Title: Small molecules in Babesia divergens-infected human red blood cell cultures by GC-MS

Babesia divergens is a tick-borne apicomplexan parasite that multiplies inside red blood cells and causes human babesiosis. Human erythrocytes were cultured with the parasite in serum-supplemented RPMI until about 40% of cells were infected. Washed pellets were extracted in cold methanol and analysed by gas chromatography–mass spectrometry.

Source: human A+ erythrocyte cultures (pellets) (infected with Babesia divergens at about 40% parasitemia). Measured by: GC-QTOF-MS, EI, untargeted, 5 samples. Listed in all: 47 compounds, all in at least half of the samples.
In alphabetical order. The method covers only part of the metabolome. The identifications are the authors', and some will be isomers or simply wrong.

- 2-Hydroxybutyric acid
- 2-Hydroxyglutaric acid
- Adrenic acid
- Alanine
- Aminomalonic acid
- Arabitol or Ribitol
- Arachidic acid
- Arachidonic acid
- Cholesterol
- Citramalic acid
- Cysteine
- Dihomo-gamma-linolenic acid
- Docosahexaenoic acid
- Docosapentaenoic acid
- Eicosadienoic acid
- Eicosapentaenoic acid
- Eicosenoic acid
- Erythronic acid
- Ethanolamine
- Fructose
- Fucose or 6-Deoxyglucose
- Galactose
- Gluconic acid or Galactonic acid
- Glucose
- Glutaric acid
- Glyceric acid
- Glycerol
- Glycerol 1-phosphate
- Glycerol 2-phosphate
- Hexose
- Linoleic acid
- Linolenic acid
- Myristic acid
- Oleic acid
- Oxalic acid
- Palmitic acid
- Palmitoleic acid
- Pentadecanoic acid
- Phosphodimethylethanolamine
- Phosphoric acid
- Picolinic acid
- Sorbitol
- Stearic acid
- Threonic acid
- Uracil
- Urea
- Vaccenic acid

The pellets contain a mixture of infected and uninfected red cells, so the metabolites come from host cells and parasites together. Free fatty acids, cholesterol, sugars and polyols make up much of the list.